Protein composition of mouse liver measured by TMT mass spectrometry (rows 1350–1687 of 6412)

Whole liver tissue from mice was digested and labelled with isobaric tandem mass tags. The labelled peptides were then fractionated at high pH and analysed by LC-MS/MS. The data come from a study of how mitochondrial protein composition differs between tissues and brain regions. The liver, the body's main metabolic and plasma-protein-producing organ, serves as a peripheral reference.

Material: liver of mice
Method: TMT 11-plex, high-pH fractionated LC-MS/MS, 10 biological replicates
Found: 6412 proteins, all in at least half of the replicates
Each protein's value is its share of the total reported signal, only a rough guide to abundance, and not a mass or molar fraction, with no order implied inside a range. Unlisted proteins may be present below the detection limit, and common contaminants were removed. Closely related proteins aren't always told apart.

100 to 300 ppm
Abca1 (Phospholipid-transporting ATPase ABCA1); Abcc6 (ATP-binding cassette sub-family C member 6); Abcg2 (ATP-binding cassette sub-family G member 2); Acot13 (Acyl-coenzyme A thioesterase 13); Acy3 (N-acyl-aromatic-L-amino acid amidohydrolase (carboxylate-forming)); Adhfe1 (Hydroxyacid-oxoacid transhydrogenase, mitochondrial); Adrm1 (Uncharacterized protein); Adsl (Adenylosuccinate lyase); Aimp2 (Aminoacyl tRNA synthase complex-interacting multifunctional protein 2); Ak4 (Adenylate kinase 4, mitochondrial); Akap1 (A-kinase anchor protein 1, mitochondrial); Akr1b3 (MCG6067, isoform CRA_b).
Akr1c12 (Aldo-keto reductase a); Akr1e2 (1,5-anhydro-D-fructose reductase); Alyref (THO complex subunit 4); Api5 (Uncharacterized protein); Arhgap5 (Rho GTPase activating protein 5); Arl8b (ADP-ribosylation factor-like protein 8B); Arpc3 (Actin-related protein 2/3 complex subunit 3); Asgr1 (Asialoglycoprotein receptor 1); Atg16l1 (Autophagy-related protein 16-1); Atg3 (Ubiquitin-like-conjugating enzyme ATG3); Atp1b1 (Sodium/potassium-transporting ATPase subunit beta); Atp5f1e (ATP synthase F(1) complex subunit epsilon, mitochondrial).
Atp5me (ATP synthase F(0) complex subunit e, mitochondrial); Atp6v0d1 (V-type proton ATPase subunit d 1); Atp6v1c1 (V-type proton ATPase subunit C 1); Atxn2 (Ataxin-2); Atxn2l (Ataxin-2-like protein); Azgp1 (Zinc-alpha-2-glycoprotein); B2m (Beta-2-microglobulin); Bag3 (BCL2-associated athanogene 3); Baz1b (Tyrosine-protein kinase BAZ1B); Bche (Cholinesterase); Bpgm (Bisphosphoglycerate mutase); Bsg (Basigin).
Btf3 (Transcription factor BTF3); C1qbp (Complement component 1 Q subcomponent-binding protein, mitochondrial); C2cd2 (C2 domain-containing protein 2); Ca1 (Carbonic anhydrase 1); Cab39 (Calcium-binding protein 39); Cacybp (Calcyclin-binding protein); Capn2 (Calpain-2 catalytic subunit); Capza1 (Uncharacterized protein); Capza2 (Capping protein (Actin filament) muscle Z-line, alpha 2, isoform CRA_c); Cast (Calpastatin); Ccdc22 (Coiled-coil domain-containing protein 22); Cd2ap (CD2-associated protein).
Cd36 (Uncharacterized protein); Cdh2 (Cadherin-2); Cdk5rap3 (CDK5 regulatory subunit-associated protein 3); Celf1 (CUGBP Elav-like family member 1); Cfi (Complement factor I); Cgnl1 (Cingulin-like protein 1); Clec4f (C-type lectin domain family 4 member F); Clpb (Caseinolytic peptidase B protein homolog); Coa7 (Cytochrome c oxidase assembly factor 7); Col1a1 (Collagen alpha-1(I) chain); Col6a2 (Collagen alpha-2(VI) chain); Cope (Coatomer subunit epsilon).
Cops2 (COP9 signalosome complex subunit 2); Coq7 (NADPH-dependent 3-demethoxyubiquinone 3-hydroxylase, mitochondrial); Coq9 (Ubiquinone biosynthesis protein COQ9, mitochondrial); Cotl1 (Cotl1 protein); Csnk2a1 (Casein kinase II subunit alpha); Cstf2 (Cleavage stimulation factor subunit 2); Cul4a (Cullin-4A); Cyb5a (Cytochrome b5); Cyfip1 (Cytoplasmic FMR1-interacting protein 1); Cyp4f15 (Cyp4f15 protein); Dcaf8 (DDB1- and CUL4-associated factor 8); Ddost (Dolichyl-diphosphooligosaccharide--protein glycosyltransferase 48 kDa subunit).
Ddx17 (DEAD (Asp-Glu-Ala-Asp) box polypeptide 17, isoform CRA_a); Ddx6 (Probable ATP-dependent RNA helicase DDX6); Dek (Protein DEK); Dis3l2 (DIS3-like exonuclease 2); Dnaja3 (DnaJ homolog subfamily A member 3, mitochondrial); Dpp7 (Dipeptidyl peptidase 2); Dpp9 (Dipeptidyl peptidase 9); Drg1 (Developmentally-regulated GTP-binding protein 1); Dtx3l (E3 ubiquitin-protein ligase DTX3L); Eif2b3 (Eukaryotic translation initiation factor 2B, subunit 3); Eif3f (Eukaryotic translation initiation factor 3 subunit F); Eif4a2 (Eukaryotic initiation factor 4A-II).
Eif4g3 (Eukaryotic translation initiation factor 4 gamma 3); Eif4h (Eukaryotic translation initiation factor 4H); Emc2 (ER membrane protein complex subunit 2); Eml4 (Echinoderm microtubule-associated protein-like 4); Entpd5 (Ectonucleoside triphosphate diphosphohydrolase 5); Epb41l5 (Band 4.1-like protein 5); Eps15l1 (Epidermal growth factor receptor substrate 15-like 1); Erlin2 (Erlin-2); Ethe1 (Persulfide dioxygenase ETHE1, mitochondrial); Ezr (Uncharacterized protein); Fahd1 (Oxaloacetate tautomerase FAHD1, mitochondrial); Fam213a (Redox-regulatory protein FAM213A).
Farp1 (FERM, ARHGEF and pleckstrin domain-containing protein 1); Fdxr (NADPH:adrenodoxin oxidoreductase, mitochondrial); Fkbp3 (Peptidyl-prolyl cis-trans isomerase FKBP3); Fkbp8 (Peptidyl-prolyl cis-trans isomerase FKBP8); Flot2 (Uncharacterized protein); Fmo2 (Dimethylaniline monooxygenase [N-oxide-forming] 2); Fndc3a (Fibronectin type-III domain-containing protein 3A); Fubp3 (Far upstream element (FUSE)-binding protein 3); Fyco1 (FYVE and coiled-coil domain-containing protein 1); Gaa (Lysosomal alpha-glucosidase); Gapd (Glyceraldehyde-3-phosphate-dehydrogenase); Gapvd1 (GTPase-activating protein and VPS9 domain-containing protein 1).
Gas2 (Growth arrest-specific protein 2); Gbf1 (Golgi-specific brefeldin A-resistance guanine nucleotide exchange factor 1); Gfm2 (Ribosome-releasing factor 2, mitochondrial); Ggcx (Gamma-glutamyl carboxylase); Gimap4 (GTPase IMAP family member 4); Gm20431 (Predicted gene 20431); Gm20498 (Predicted gene 20498); Gna11 (Guanine nucleotide binding protein, alpha 11); Gnb2 (Guanine nucleotide-binding protein G(I)/G(S)/G(T) subunit beta-2); Gns (N-acetylglucosamine-6-sulfatase); Golga2 (Golgin subfamily A member 2); Gpam (MKIAA1560 protein).
Gpld1 (Glycosylphosphatidylinositol phospholipase D); Grb2 (Uncharacterized protein); Gsta1 (Glutathione S-transferase A1); Gstt2 (Glutathione S-transferase theta-2); Gtpbp4 (GTP-binding protein 4); H2-K1 (H-2 class I histocompatibility antigen, K-B alpha chain); H2afv (Histone H2A); HBB1 (Hemoglobin beta chain subunit); Hbs1l (HBS1-like protein); Hcfc1 (Host cell factor 1); Herc4 (Probable E3 ubiquitin-protein ligase HERC4); Hmbs (Porphobilinogen deaminase).
Hnrnph1 (Heterogeneous nuclear ribonucleoprotein H); Hnrnpr (Heterogeneous nuclear ribonucleoprotein Q); Hoga1 (4-hydroxy-2-oxoglutarate aldolase, mitochondrial); Hp1bp3 (Heterochromatin protein 1-binding protein 3); Hsd17b6 (17-beta-hydroxysteroid dehydrogenase type 6); Htatip2 (Oxidoreductase HTATIP2); Ighm (Immunoglobulin heavy constant mu); Ipo7 (Importin-7); Irf3 (Interferon regulatory factor 3, isoform CRA_a); Iscu (Iron-sulfur cluster assembly enzyme ISCU); Ist1 (IST1 homolog); Itga5 (Integrin alpha-5).
Itih3 (Inter-alpha-trypsin inhibitor heavy chain H3); Itpa (Inosine triphosphate pyrophosphatase); Iyd (Iodotyrosine deiodinase 1); Kif1b (Kinesin-like protein KIF1B); Larp4b (La-related protein 4B); Lars2 (Leucyl-tRNA synthetase, mitochondrial); Ldah (Lipid droplet-associated hydrolase); Lman2 (Vesicular integral-membrane protein VIP36); Lum (Lumican); Man1a (alpha-1,2-Mannosidase); Manf (Mesencephalic astrocyte-derived neurotrophic factor); Mapre3 (Microtubule-associated protein).
Mbnl1 (Muscleblind-like protein 1); Metap1 (Methionine aminopeptidase 1); Metap2 (Methionine aminopeptidase 2); Mfn2 (Uncharacterized protein); Mipep (Mitochondrial intermediate peptidase); Mmaa (Methylmalonic aciduria type A homolog, mitochondrial); Mon2 (Mon2 protein); Mpp1 (55 kDa erythrocyte membrane protein); Mpst (3-mercaptopyruvate sulfurtransferase); Mrpl11 (Large ribosomal subunit protein uL11m); Mrpl15 (Large ribosomal subunit protein uL15m); Mrpl45 (Large ribosomal subunit protein mL45).
Mrpl9 (Mitochondrial ribosomal protein L9); Mrps27 (Small ribosomal subunit protein mS27); Mtap (S-methyl-5'-thioadenosine phosphorylase); Mtpn (Myotrophin); Mtrex (Exosome RNA helicase MTR4); Mtus1 (Microtubule-associated tumor suppressor 1 homolog); Myo1d (Unconventional myosin-Id); Naca (Nascent polypeptide-associated complex subunit alpha, muscle-specific form); Nbas (Neuroblastoma-amplified sequence); Ncln (Nicalin); Ndufa2 (NADH dehydrogenase [ubiquinone] 1 alpha subcomplex subunit 2); Ndufa5 (NADH dehydrogenase [ubiquinone] 1 alpha subcomplex subunit 5).
Ndufb5 (Uncharacterized protein); Ndufs4 (NADH dehydrogenase [ubiquinone] iron-sulfur protein 4, mitochondrial); Nmi (N-myc-interactor); Nmt1 (Glycylpeptide N-tetradecanoyltransferase 1); Nop58 (Nucleolar protein 58); Npepl1 (Uncharacterized protein); Nploc4 (Nuclear protein localization protein 4 homolog); Nsdhl (NAD(P) dependent steroid dehydrogenase-like); Nub1 (NEDD8 ultimate buster 1); Nudt19 (Acyl-coenzyme A diphosphatase NUDT19); Nup155 (MKIAA0791 protein); Nup205 (MCG21756, isoform CRA_a).
Pacsin3 (Protein kinase C and casein kinase substrate in neurons 3, isoform CRA_a); Pafah2 (Platelet-activating factor acetylhydrolase); Palld (Palladin); Parp14 (Poly [ADP-ribose] polymerase); Pcbd2 (Pterin-4-alpha-carbinolamine dehydratase 2); Pctp (Phosphatidylcholine transfer protein); Pcyt1a (Choline-phosphate cytidylyltransferase A); Pdcd4 (Programmed cell death protein 4); Pdk1 ([Pyruvate dehydrogenase (acetyl-transferring)] kinase isozyme 1, mitochondrial); Pdlim1 (PDZ and LIM domain protein 1); Pex19 (Peroxisomal biogenesis factor 19); Pfkm (ATP-dependent 6-phosphofructokinase, muscle type).
Pgm3 (Phosphoacetylglucosamine mutase); Pik3ap1 (Phosphoinositide 3-kinase adapter protein 1); Pir (Pirin); Pitpna (Uncharacterized protein); Plcg1 (1-phosphatidylinositol 4,5-bisphosphate phosphodiesterase gamma-1); Plin2 (Perilipin-2); Plin3 (Perilipin-3); Polr2b (DNA-directed RNA polymerase II subunit RPB2); Ppif (Peptidyl-prolyl cis-trans isomerase F, mitochondrial); Ppip5k2 (Inositol hexakisphosphate and diphosphoinositol-pentakisphosphate kinase 2); Ppl (Periplakin); Ppm1a (Protein phosphatase 1A).
Ppp1cb (Serine/threonine-protein phosphatase PP1-beta catalytic subunit); Ppp1r7 (Protein phosphatase 1 regulatory subunit 7); Ppp2cb (Serine/threonine-protein phosphatase 2A catalytic subunit beta isoform); Prelp (Uncharacterized protein); Prkaa2 (5'-AMP-activated protein kinase catalytic subunit alpha-2); Prkacb (cAMP-dependent protein kinase catalytic subunit beta); Prkag1 (5'-AMP-activated protein kinase subunit gamma-1); Prpf40a (Pre-mRNA-processing factor 40 homolog A); Prpf6 (Pre-mRNA-processing factor 6); Prpsap1 (MCG6846, isoform CRA_c); Prrc1 (Protein PRRC1); Psmb1 (Proteasome subunit beta type).
Psmb3 (Proteasome subunit beta type); Psmb4 (Proteasome subunit beta type-4); Psmb8 (Proteasome subunit beta type); Psmd14 (26S proteasome non-ATPase regulatory subunit 14); Psmd4 (26S proteasome non-ATPase regulatory subunit 4); Psmd5 (26S proteasome non-ATPase regulatory subunit 5); Psmd7 (26S proteasome non-ATPase regulatory subunit 7); Psmd8 (26S proteasome non-ATPase regulatory subunit 8); Psmd9 (26S proteasome non-ATPase regulatory subunit 9); Psme4 (Proteasome activator complex subunit 4); Ptgr3 (Prostaglandin reductase-3); QNG1 (Queuosine 5'-phosphate N-glycosylase/hydrolase).
Rab10 (RAB10, member RAS oncogene family); Rab5c (Ras-related protein Rab-5C); Rabep1 (Rab GTPase-binding effector protein 1); Ran (GTP-binding nuclear protein Ran); Rangap1 (Ran GTPase-activating protein 1); Rap1b (RAS related protein 1b); Rars2 (Probable arginine--tRNA ligase, mitochondrial); Rbbp4 (Histone-binding protein RBBP4); Rbm39 (RNA-binding protein 39); Rdh11 (Retinol dehydrogenase 11); Rdh16f2 (Cis-retinol/3alpha hydroxysterol short-chain dehydrogenase-like protein); Rhoc (Rho-related GTP-binding protein RhoC).
Rock2 (Rho-associated protein kinase 2); Rpl18 (MCG132477, isoform CRA_a); Rpl19 (Ribosomal protein L19); Rpl27a (Large ribosomal subunit protein uL15); Rpl37a (Large ribosomal subunit protein eL43); Rps26 (40S ribosomal protein S26); Rtn4ip1 (Reticulon 4 interacting protein 1); Rufy3 (Protein RUFY3); Ruvbl2 (RuvB-like helicase); Sae1 (SUMO-activating enzyme subunit 1); Sap18 (Histone deacetylase complex subunit SAP18); Sart1 (U4/U6.U5 tri-snRNP-associated protein 1).
Scyl2 (SCY1-like protein 2); Selenoo (Protein adenylyltransferase SelO, mitochondrial); Sepsecs (O-phosphoseryl-tRNA(Sec) selenium transferase); Sept11 (Septin 11, isoform CRA_b); Setd3 (Actin-histidine N-methyltransferase); Sh3gl1 (SH3-domain GRB2-like 1); Shpk (Sedoheptulokinase); Skic2 (Superkiller complex protein 2); Slc25a21 (Uncharacterized protein); Slc25a42 (Mitochondrial coenzyme A transporter SLC25A42); Slc4a1 (Band 3 anion transport protein); Slco1a1 (Solute carrier organic anion transporter family member 1A1).
Smu1 (WD40 repeat-containing protein SMU1); Snrnp70 (Small nuclear ribonucleoprotein 70 (U1)); Snrpa (U1 small nuclear ribonucleoprotein A); Snx6 (Sorting nexin-6); Snx9 (Sorting nexin); Spryd4 (SPRY domain-containing protein 4); Srsf4 (Serine/arginine-rich-splicing factor 4); Ssrp1 (FACT complex subunit SSRP1); Stat5b (Signal transducer and activator of transcription 5B); Stau1 (Uncharacterized protein); Stbd1 (Starch-binding domain-containing protein 1); Sugt1 (Protein SGT1 homolog).
Supt5h (Transcription elongation factor SPT5); Svil (Supervillin); Tat (Tyrosine aminotransferase); Tbc1d15 (TBC1 domain family member 15); Tbcel (Tubulin-specific chaperone cofactor E-like protein); Tbrg4 (FAST kinase domain-containing protein 4); Tcof1 (Treacle protein); Tdrd7 (Tudor domain-containing protein 7); Tfr2 (Transferrin receptor protein 2); Thbs1 (Thrombospondin-1); Thumpd1 (THUMP domain-containing protein 1); Timm13 (Mitochondrial import inner membrane translocase subunit Tim13).
Timm8a1 (Mitochondrial import inner membrane translocase subunit Tim8 A); Tm9sf3 (Transmembrane 9 superfamily member); Tmed2 (Transmembrane emp24 domain-containing protein 2); Tmed4 (Transmembrane emp24 domain-containing protein 4); Tmem30a (Cell cycle control protein 50A); Tmlhe (Trimethyllysine dioxygenase, mitochondrial); Tmod3 (Uncharacterized protein); Tnks1bp1 (Tankyrase 1 binding protein 1); Tnxb (Tenascin X); Tor1aip1 (Torsin-1A-interacting protein 1); Tpd52l2 (Tumor protein D54); Tpm4 (Tropomyosin alpha-4 chain).
Tra2b (Transformer-2 protein homolog beta); Trim25 (E3 ubiquitin/ISG15 ligase TRIM25); Trnt1 (CCA tRNA nucleotidyltransferase 1, mitochondrial); Tsfm (Elongation factor Ts, mitochondrial); Tubb6 (Tubulin beta chain); Tut7 (Terminal uridylyltransferase 7); U2af1 (MCG14259, isoform CRA_a); U2af2 (Splicing factor U2AF 65 kDa subunit); Uba2 (SUMO-activating enzyme subunit 2); Uba6 (Ubiquitin-like modifier-activating enzyme 6); Ube3a (Ubiquitin-protein ligase E3A); Ube4a (Ubiquitin conjugation factor E4 A).
Ufd1 (Ubiquitin recognition factor in ER-associated degradation protein 1); Umps (Uncharacterized protein); Uqcrq (Cytochrome b-c1 complex subunit 8); Urod (Uroporphyrinogen decarboxylase); Usp4 (Ubiquitin carboxyl-terminal hydrolase 4); Vac14 (Protein VAC14 homolog); Vapb (Vesicle-associated membrane protein, associated protein B and C); Vbp1 (Prefoldin subunit 3); Vps26a (Vacuolar protein sorting-associated protein 26A); Vps29 (Vacuolar protein sorting-associated protein 29); Vps36 (Vacuolar protein sorting 36 (Yeast)); Vps4b (Vacuolar protein sorting 4b (Yeast)).
Xpo7 (Exportin-7); Ythdf3 (YTH domain-containing family protein 3).